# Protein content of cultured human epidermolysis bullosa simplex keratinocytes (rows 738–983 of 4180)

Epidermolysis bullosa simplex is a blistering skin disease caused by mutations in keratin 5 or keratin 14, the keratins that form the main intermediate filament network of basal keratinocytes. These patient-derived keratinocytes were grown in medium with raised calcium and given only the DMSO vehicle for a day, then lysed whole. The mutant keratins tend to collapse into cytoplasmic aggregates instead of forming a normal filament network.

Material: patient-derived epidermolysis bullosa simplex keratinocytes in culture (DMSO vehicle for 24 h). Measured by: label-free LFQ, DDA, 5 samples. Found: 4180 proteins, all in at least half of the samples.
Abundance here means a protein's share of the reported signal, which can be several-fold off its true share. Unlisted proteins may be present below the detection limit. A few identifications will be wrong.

* AP-2 complex subunit alpha-1 (AP2A1) — 270 ppm
* Uridine phosphorylase 1 (UPP1) — 270 ppm
* Large ribosomal subunit protein eL42 (RPL36A) — 270 ppm
* Signal recognition particle 9 kDa protein (SRP9) — 270 ppm
* Early endosome antigen 1 (EEA1) — 270 ppm
* Thymidylate kinase (DTYMK) — 270 ppm
* Coatomer subunit epsilon (COPE) — 270 ppm
* Ribonucleoside-diphosphate reductase large subunit (RRM1) — 270 ppm
* Destrin (DSTN) — 270 ppm
* Far upstream element-binding protein 3 (FUBP3) — 270 ppm
* Hsp90 co-chaperone Cdc37 (CDC37) — 270 ppm
* RNA cytosine C(5)-methyltransferase NSUN2 (NSUN2) — 270 ppm
* Cathepsin B (CTSB) — 270 ppm
* Inorganic pyrophosphatase 2, mitochondrial (PPA2) — 270 ppm
* Nucleoplasmin-3 (NPM3) — 270 ppm
* DNA replication licensing factor MCM3 (MCM3) — 270 ppm
* Gem-associated protein 5 (GEMIN5) — 260 ppm
* 1-phosphatidylinositol 4,5-bisphosphate phosphodiesterase gamma-1 (PLCG1) — 260 ppm
* Protein SGT1 homolog (SUGT1) — 260 ppm
* Ras-related protein Rab-10 (RAB10) — 260 ppm
* Tubulin-specific chaperone A (TBCA) — 260 ppm
* Plexin-A1 (PLXNA1) — 260 ppm
* Eukaryotic translation initiation factor 5 (EIF5) — 260 ppm
* Protein DEK (DEK) — 260 ppm
* Large ribosomal subunit protein eL37 (RPL37) — 260 ppm
* Importin subunit alpha-4 (KPNA3) — 260 ppm
* Dolichyl-diphosphooligosaccharide--protein glycosyltransferase subunit 2 (RPN2) — 260 ppm
* Treacle protein (TCOF1) — 260 ppm
* ATPase inhibitor, mitochondrial (ATP5IF1) — 260 ppm
* Tubulin alpha-4A chain (TUBA4A) — 260 ppm
* Glycylpeptide N-tetradecanoyltransferase 1 (NMT1) — 260 ppm
* Glutathione synthetase (GSS) — 260 ppm
* Eukaryotic translation initiation factor 3 subunit G (EIF3G) — 260 ppm
* Ubiquitin carboxyl-terminal hydrolase 7 (USP7) — 250 ppm
* Vacuolar protein sorting-associated protein 26A (VPS26A) — 250 ppm
* Tubulin--tyrosine ligase-like protein 12 (TTLL12) — 250 ppm
* 26S proteasome non-ATPase regulatory subunit 6 (PSMD6) — 250 ppm
* Four and a half LIM domains protein 1 (FHL1) — 250 ppm
* Lamina-associated polypeptide 2, isoform alpha (TMPO) — 250 ppm
* Serine/arginine-rich splicing factor 9 (SRSF9) — 250 ppm
* Charged multivesicular body protein 4b (CHMP4B) — 250 ppm
* EH domain-containing protein 4 (EHD4) — 250 ppm
* Non-selective voltage-gated ion channel VDAC3 (VDAC3) — 250 ppm
* Nucleosome assembly protein 1-like 1 (NAP1L1) — 250 ppm
* WD40 repeat-containing protein SMU1 (SMU1) — 250 ppm
* Ubiquilin-1 (UBQLN1) — 250 ppm
* Dipeptidyl peptidase 3 (DPP3) — 250 ppm
* 4-trimethylaminobutyraldehyde dehydrogenase (ALDH9A1) — 250 ppm
* Leucine-rich repeat flightless-interacting protein 1 (LRRFIP1) — 250 ppm
* Structural maintenance of chromosomes protein 2 (SMC2) — 250 ppm
* Ubiquitin-conjugating enzyme E2 L3 (UBE2L3) — 250 ppm
* Transcription factor BTF3 (BTF3) — 250 ppm
* Ubiquitin-associated protein 2-like (UBAP2L) — 250 ppm
* Glutamine--fructose-6-phosphate aminotransferase [isomerizing] 1 (GFPT1) — 250 ppm
* Isopentenyl-diphosphate Delta-isomerase 1 (IDI1) — 250 ppm
* Drebrin-like protein (DBNL) — 250 ppm
* Serine/arginine-rich splicing factor 6 (SRSF6) — 250 ppm
* Nucleolar RNA helicase 2 (DDX21) — 250 ppm
* Paxillin (PXN) — 250 ppm
* Rab GDP dissociation inhibitor alpha (GDI1) — 240 ppm
* Regulator of chromosome condensation (RCC1) — 240 ppm
* Delta-1-pyrroline-5-carboxylate synthase (ALDH18A1) — 240 ppm
* Phosphoribosylformylglycinamidine synthase (PFAS) — 240 ppm
* Hypoxanthine-guanine phosphoribosyltransferase (HPRT1) — 240 ppm
* Small ribosomal subunit protein eS24 (RPS24) — 240 ppm
* Protein ERGIC-53 (LMAN1) — 240 ppm
* Nuclear pore complex protein Nup155 (NUP155) — 240 ppm
* U1 small nuclear ribonucleoprotein A (SNRPA) — 240 ppm
* Apoptosis inhibitor 5 (API5) — 240 ppm
* Thymidine phosphorylase (TYMP) — 240 ppm
* Protein flightless-1 homolog (FLII) — 240 ppm
* Ubiquitin carboxyl-terminal hydrolase isozyme L3 (UCHL3) — 240 ppm
* AP-3 complex subunit beta-1 (AP3B1) — 240 ppm
* Small nuclear ribonucleoprotein Sm D1 (SNRPD1) — 240 ppm
* Very long-chain specific acyl-CoA dehydrogenase, mitochondrial (ACADVL) — 240 ppm
* Actin-related protein 2/3 complex subunit 4 (ARPC4) — 240 ppm
* Nuclear autoantigen Sp-100 (SP100) — 240 ppm
* Eukaryotic translation initiation factor 4E (EIF4E) — 240 ppm
* Coronin-1B (CORO1B) — 240 ppm
* PC4 and SFRS1-interacting protein (PSIP1) — 240 ppm
* Adenylosuccinate synthetase isozyme 2 (ADSS2) — 240 ppm
* Cytoplasmic dynein 1 intermediate chain 2 (DYNC1I2) — 240 ppm
* Serine/threonine-protein phosphatase 5 (PPP5C) — 240 ppm
* Histidine--tRNA ligase, cytoplasmic (HARS1) — 240 ppm
* Aminoacyl tRNA synthase complex-interacting multifunctional protein 1 (AIMP1) — 240 ppm
* Leucine-rich repeat-containing protein 47 (LRRC47) — 240 ppm
* Peroxisomal multifunctional enzyme type 2 (HSD17B4) — 240 ppm
* Proteasome subunit beta type-4 (PSMB4) — 240 ppm
* Protein SEC13 homolog (SEC13) — 240 ppm
* Splicing factor 3A subunit 1 (SF3A1) — 240 ppm
* Peptidyl-prolyl cis-trans isomerase FKBP3 (FKBP3) — 240 ppm
* Ras-related protein Rab-14 (RAB14) — 230 ppm
* Host cell factor 1 (HCFC1) — 230 ppm
* Eukaryotic translation initiation factor 3 subunit K (EIF3K) — 230 ppm
* DNA replication licensing factor MCM6 (MCM6) — 230 ppm
* Endothelial differentiation-related factor 1 (EDF1) — 230 ppm
* Structural maintenance of chromosomes protein 3 (SMC3) — 230 ppm
* Heterogeneous nuclear ribonucleoprotein U-like protein 1 (HNRNPUL1) — 230 ppm
* NPC intracellular cholesterol transporter 1 (NPC1) — 230 ppm
* Myb-binding protein 1A (MYBBP1A) — 230 ppm
* Mitochondrial proton/calcium exchanger protein (LETM1) — 230 ppm
* ATP synthase peripheral stalk subunit OSCP, mitochondrial (ATP5PO) — 230 ppm
* Cathepsin Z (CTSZ) — 230 ppm
* Glucosamine-6-phosphate deaminase 1 (GNPDA1) — 230 ppm
* Protein phosphatase 3 catalytic subunit alpha (PPP3CA) — 230 ppm
* Eukaryotic translation initiation factor 3 subunit H (EIF3H) — 230 ppm
* EH domain-containing protein 2 (EHD2) — 230 ppm
* Bcl-2-associated transcription factor 1 (BCLAF1) — 230 ppm
* Sorting nexin-3 (SNX3) — 230 ppm
* UMP-CMP kinase (CMPK1) — 230 ppm
* Dihydropyrimidinase-related protein 3 (DPYSL3) — 230 ppm
* Phosphoacetylglucosamine mutase (PGM3) — 230 ppm
* GTPase-activating protein and VPS9 domain-containing protein 1 (GAPVD1) — 230 ppm
* Protein transport protein Sec23A (SEC23A) — 230 ppm
* Serine--tRNA ligase, cytoplasmic (SARS1) — 230 ppm
* Apoptotic chromatin condensation inducer in the nucleus (ACIN1) — 230 ppm
* Serine/arginine repetitive matrix protein 2 (SRRM2) — 230 ppm
* Kinesin light chain 1 (KLC1) — 230 ppm
* Electron transfer flavoprotein subunit beta (ETFB) — 230 ppm
* COP9 signalosome complex subunit 4 (COPS4) — 230 ppm
* DnaJ homolog subfamily A member 2 (DNAJA2) — 230 ppm
* Adenosine deaminase (ADA) — 230 ppm
* Dynein light chain 1, cytoplasmic (DYNLL1) — 220 ppm
* cAMP-dependent protein kinase type I-alpha regulatory subunit (PRKAR1A) — 220 ppm
* DNA replication licensing factor MCM2 (MCM2) — 220 ppm
* ATP synthase peripheral stalk subunit b, mitochondrial (ATP5PB) — 220 ppm
* V-type proton ATPase catalytic subunit A (ATP6V1A) — 220 ppm
* STE20-like serine/threonine-protein kinase (SLK) — 220 ppm
* Major vault protein (MVP) — 220 ppm
* Nucleolar protein 58 (NOP58) — 220 ppm
* Nuclear cap-binding protein subunit 1 (NCBP1) — 220 ppm
* Ubiquitin carboxyl-terminal hydrolase isozyme L1 (UCHL1) — 220 ppm
* Chloride intracellular channel protein 4 (CLIC4) — 220 ppm
* Acyl-coenzyme A thioesterase 9, mitochondrial (ACOT9) — 220 ppm
* Complement component 1 Q subcomponent-binding protein, mitochondrial (C1QBP) — 220 ppm
* Heat shock-related 70 kDa protein 2 (HSPA2) — 220 ppm
* Cell cycle and apoptosis regulator protein 2 (CCAR2) — 220 ppm
* Casein kinase II subunit beta (CSNK2B) — 220 ppm
* Proteasome activator complex subunit 3 (PSME3) — 220 ppm
* Tyrosine-protein phosphatase non-receptor type 11 (PTPN11) — 220 ppm
* N-alpha-acetyltransferase 10 (NAA10) — 220 ppm
* Putative RNA-binding protein Luc7-like 2 (LUC7L2) — 220 ppm
* Sideroflexin-1 (SFXN1) — 220 ppm
* Dynactin subunit 2 (DCTN2) — 220 ppm
* Large ribosomal subunit protein eL14 (RPL14) — 220 ppm
* Bifunctional 3'-phosphoadenosine 5'-phosphosulfate synthase 1 (PAPSS1) — 220 ppm
* Heat shock 70 kDa protein 4L (HSPA4L) — 220 ppm
* Single-stranded DNA-binding protein, mitochondrial (SSBP1) — 220 ppm
* Protein S100-A2 (S100A2) — 220 ppm
* RNA transcription, translation and transport factor protein (RTRAF) — 220 ppm
* Probable ATP-dependent RNA helicase DDX46 (DDX46) — 210 ppm
* GrpE protein homolog 1, mitochondrial (GRPEL1) — 210 ppm
* ATP-dependent RNA helicase DDX19A (DDX19A) — 210 ppm
* 26S proteasome non-ATPase regulatory subunit 4 (PSMD4) — 210 ppm
* La-related protein 1 (LARP1) — 210 ppm
* DNA replication licensing factor MCM5 (MCM5) — 210 ppm
* Antiviral innate immune response effector IFIT1 (IFIT1) — 210 ppm
* Phosphopentomutase (PGM2) — 210 ppm
* Exosome RNA helicase MTR4 (MTREX) — 210 ppm
* Filamin-binding LIM protein 1 (FBLIM1) — 210 ppm
* Glycerol-3-phosphate dehydrogenase, mitochondrial (GPD2) — 210 ppm
* Cysteine--tRNA ligase, cytoplasmic (CARS1) — 210 ppm
* Actin-like protein 6A (ACTL6A) — 210 ppm
* Dipeptidyl peptidase 9 (DPP9) — 210 ppm
* Histone deacetylase 1 (HDAC1) — 210 ppm
* TAR DNA-binding protein 43 (TARDBP) — 210 ppm
* SUMO-conjugating enzyme UBC9 (UBE2I) — 210 ppm
* Signal recognition particle subunit SRP68 (SRP68) — 210 ppm
* Elongator complex protein 1 (ELP1) — 210 ppm
* Cytoskeleton-associated protein 5 (CKAP5) — 210 ppm
* Fatty acid CoA ligase Acsl3 (ACSL3) — 210 ppm
* Structural maintenance of chromosomes protein 1A (SMC1A) — 210 ppm
* Serine/threonine-protein phosphatase 2A activator (PTPA) — 210 ppm
* RNA-binding protein FXR1 (FXR1) — 200 ppm
* Xaa-Pro aminopeptidase 1 (XPNPEP1) — 200 ppm
* Small nuclear ribonucleoprotein G (SNRPG/SNRPGP15) — 200 ppm
* CD59 glycoprotein (CD59) — 200 ppm
* 3-hydroxyacyl-CoA dehydrogenase type-2 (HSD17B10) — 200 ppm
* Condensin complex subunit 1 (NCAPD2) — 200 ppm
* General transcription factor II-I (GTF2I) — 200 ppm
* Peroxiredoxin-4 (PRDX4) — 200 ppm
* Platelet-activating factor acetylhydrolase IB subunit alpha2 (PAFAH1B2) — 200 ppm
* Prefoldin subunit 6 (PFDN6) — 200 ppm
* U5 small nuclear ribonucleoprotein 40 kDa protein (SNRNP40) — 200 ppm
* Sorcin (SRI) — 200 ppm
* Nuclear pore complex protein Nup205 (NUP205) — 200 ppm
* Mitochondrial adenyl nucleotide antiporter SLC25A24 (SLC25A24) — 200 ppm
* THO complex subunit 3 (THOC3) — 200 ppm
* Guanine nucleotide-binding protein G(i) subunit alpha-2 (GNAI2) — 200 ppm
* Heterogeneous nuclear ribonucleoprotein D-like (HNRNPDL) — 200 ppm
* Omega-amidase NIT2 (NIT2) — 200 ppm
* Unconventional myosin-Ie (MYO1E) — 200 ppm
* Uridine 5'-monophosphate synthase (UMPS) — 200 ppm
* Poly [ADP-ribose] polymerase 1 (PARP1) — 200 ppm
* Beta-hexosaminidase subunit beta (HEXB) — 200 ppm
* Ribosome biogenesis protein WDR12 (WDR12) — 200 ppm
* UDP-glucose:glycoprotein glucosyltransferase 1 (UGGT1) — 200 ppm
* Ribosomal protein uL3-like (RPL3L) — 200 ppm
* Nuclear pore complex protein Nup98-Nup96 (NUP98) — 200 ppm
* SUMO-activating enzyme subunit 1 (SAE1) — 200 ppm
* Beta-2-microglobulin (B2M) — 200 ppm
* Mitochondrial import receptor subunit TOM34 (TOMM34) — 200 ppm
* Protein mago nashi homolog 2 (MAGOHB) — 200 ppm
* Ubiquitin carboxyl-terminal hydrolase 9X (USP9X) — 200 ppm
* D-dopachrome decarboxylase (DDT/DDTL) — 200 ppm
* Guanine nucleotide-binding protein G(s) subunit alpha isoforms short (GNAS) — 190 ppm
* Ribosome maturation protein SBDS (SBDS) — 190 ppm
* Proteasome subunit beta type-7 (PSMB7) — 190 ppm
* Constitutive coactivator of PPAR-gamma-like protein 1 (FAM120A) — 190 ppm
* Aminoacyl tRNA synthase complex-interacting multifunctional protein 2 (AIMP2) — 190 ppm
* Integrin alpha-2 (ITGA2) — 190 ppm
* 26S proteasome non-ATPase regulatory subunit 8 (PSMD8) — 190 ppm
* Proteasome subunit beta type-6 (PSMB6) — 190 ppm
* DAZ-associated protein 1 (DAZAP1) — 190 ppm
* Vacuolar protein sorting-associated protein 29 (VPS29) — 190 ppm
* Atlastin-3 (ATL3) — 190 ppm
* Serine/threonine-protein kinase 24 (STK24) — 190 ppm
* H/ACA ribonucleoprotein complex subunit DKC1 (DKC1) — 190 ppm
* Replication protein A 70 kDa DNA-binding subunit (RPA1) — 190 ppm
* DNA repair protein RAD50 (RAD50) — 190 ppm
* Cullin-2 (CUL2) — 190 ppm
* Large ribosomal subunit protein eL38 (RPL38) — 190 ppm
* Chromobox protein homolog 3 (CBX3) — 190 ppm
* AP-3 complex subunit delta-1 (AP3D1) — 190 ppm
* Protein CDV3 homolog (CDV3) — 190 ppm
* 5'-3' exoribonuclease 2 (XRN2) — 190 ppm
* Aldo-keto reductase family 1 member A1 (AKR1A1) — 190 ppm
* Secernin-1 (SCRN1) — 190 ppm
* Heme oxygenase 2 (HMOX2) — 190 ppm
* B-cell receptor-associated protein 31 (BCAP31) — 190 ppm
* Serrate RNA effector molecule homolog (SRRT) — 190 ppm
* Tropomodulin-3 (TMOD3) — 180 ppm
* Dihydrolipoyllysine-residue succinyltransferase component of 2-oxoglutarate dehydrogenase complex, mitochondrial (DLST) — 180 ppm
* F-actin-capping protein subunit alpha-2 (CAPZA2) — 180 ppm
* Methylosome protein WDR77 (WDR77) — 180 ppm
* Fibronectin (FN1) — 180 ppm
* Developmentally-regulated GTP-binding protein 1 (DRG1) — 180 ppm
* Tripeptidyl-peptidase 2 (TPP2) — 180 ppm
* Dynamin-like GTPase OPA1, mitochondrial (OPA1) — 180 ppm
* Lipoma-preferred partner (LPP) — 180 ppm
* Glyoxalase domain-containing protein 4 (GLOD4) — 180 ppm
* Jupiter microtubule associated homolog 1 (JPT1) — 180 ppm
* Alpha-soluble NSF attachment protein (NAPA) — 180 ppm
* Ribosome biogenesis protein BRX1 homolog (BRIX1) — 180 ppm
* Phosphoglucomutase-1 (PGM1) — 180 ppm
* Gamma-interferon-inducible protein 16 (IFI16) — 180 ppm